**LPE 17:1**

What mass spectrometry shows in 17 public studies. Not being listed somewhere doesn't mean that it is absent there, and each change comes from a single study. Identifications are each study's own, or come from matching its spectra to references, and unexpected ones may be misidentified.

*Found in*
sciatic nerve (Mus musculus) [3 studies]
kidney (Mus musculus) [2 studies]
liver (Mus musculus) [2 studies]
mother bulb (Corydalis yanhusuo) [1 study]
son bulb (Corydalis yanhusuo) [1 study]
head (Drosophila melanogaster) [1 study]
fruit (Fragaria x ananassa) [1 study]
intestinal lumen (Homo sapiens) [1 study]
stool (Homo sapiens) [1 study]
MIA PaCa-2 cells (Homo sapiens) [1 study]
frontal cortex (Homo sapiens) [1 study]
blood plasma (Homo sapiens) [1 study]
leaf (Lactuca sativa) [1 study]
feces (Mus musculus) [1 study]
retina (Mus musculus) [1 study]
blood plasma (Mus musculus) [1 study]
dorsal root ganglion (Mus musculus) [1 study]
cerebral cortex (Mus musculus) [1 study]
skeletal muscle (Mus musculus) [1 study]
lung airways (Mus musculus) [1 study]
leaf (Ocimum basilicum) [1 study]
distal colon (Rattus norvegicus) [1 study]
optic chiasm (Xenopus laevis) [1 study]
optic tectum (Xenopus laevis) [1 study]

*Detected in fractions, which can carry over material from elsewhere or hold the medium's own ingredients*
frontal cortex, extracellular vesicles (Homo sapiens) [1 study]

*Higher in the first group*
aged (112 weeks) vs young (8 weeks) — cerebral cortex of male C57BL/6J mice — 1.8x (n=5)
maturity period vs expansion period — mother bulbs of field-grown Corydalis yanhusuo — 3.3x (n=3)

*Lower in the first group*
pancreatic cancer vs healthy — human blood plasma — 1.8x (n=104)
db/db diabetic vs db/m control — sciatic nerve of mice — 1.9x (n=10)

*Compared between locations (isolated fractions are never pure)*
son bulb vs mother bulb, expansion period — Corydalis yanhusuo — 5.3x higher (n=3)